## gtp1 – GTP-binding protein 1 in Schizosaccharomyces pombe [P32235]

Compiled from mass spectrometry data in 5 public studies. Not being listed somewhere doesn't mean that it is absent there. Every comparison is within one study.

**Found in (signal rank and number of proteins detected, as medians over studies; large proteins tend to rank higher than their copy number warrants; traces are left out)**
* cultured cells; #850 of 2400 (3 studies, 810 to 1600)

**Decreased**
* Schizosaccharomyces pombe whole-cell lysates; phosphate-free medium for 8 h vs before starvation: 1.5×
* Schizosaccharomyces pombe whole-cell lysates; phosphate-free medium for 12 h vs before starvation: 1.6×
* Schizosaccharomyces pombe whole-cell lysates; phosphate-free medium for 24 h vs before starvation: 1.7×
* culture medium of Schizosaccharomyces pombe cells grown in defined synthetic medium for 12 h; phosphate starvation for 12 h vs phosphate-replete medium: 1.7× (n=3)